Title: Endogenous peptides in pglL-complemented versus pglL-deleted Burkholderia cenocepacia K56-2

PglL is the oligosaccharyltransferase that attaches an O-linked trisaccharide to exported proteins in Burkholderia cenocepacia, so deleting it abolishes protein glycosylation. The endogenous peptide pool was compared between a pglL deletion mutant and the same mutant with pglL restored on the chromosome, to look for fragments from glycoproteins that might be degraded when they lack their glycan. The study found that, unlike reports from other bacteria, most known glycoproteins did not fall in abundance without glycosylation; BCAL1086 and BCAL2974 were the exceptions. The restored copy is expressed from a constitutive promoter inserted into the amrAB efflux pump locus.

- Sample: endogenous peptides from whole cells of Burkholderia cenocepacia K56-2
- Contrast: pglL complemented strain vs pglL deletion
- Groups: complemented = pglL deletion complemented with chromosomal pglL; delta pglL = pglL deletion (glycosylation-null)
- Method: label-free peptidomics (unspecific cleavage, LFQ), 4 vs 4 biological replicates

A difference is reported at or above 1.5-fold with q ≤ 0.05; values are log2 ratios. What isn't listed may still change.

Of 347 proteins compared, 1 was higher and 5 lower in “complemented” than in “delta pglL”.

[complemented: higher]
Periplasmic solute-binding protein (BCAM0874) [B4EMZ2]: +5.0.

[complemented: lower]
EPZ86278.1: -3.9; Peptidoglycan-binding membrane protein (BCAM0996) [B4EFK5]: -2.1; Phasin-like protein (phaP) [B4EDT5]: -1.7.

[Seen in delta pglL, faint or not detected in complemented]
Protein-export membrane protein SecG (secG) [B4E5M3]: 4/4 replicates; Lipoprotein (BCAL1086) [B4ED22]: 4/4 replicates.

Peptides from the glycoprotein BCAL1086 were detected only in the deletion mutant, which fits degradation of this lipoprotein when it is not glycosylated.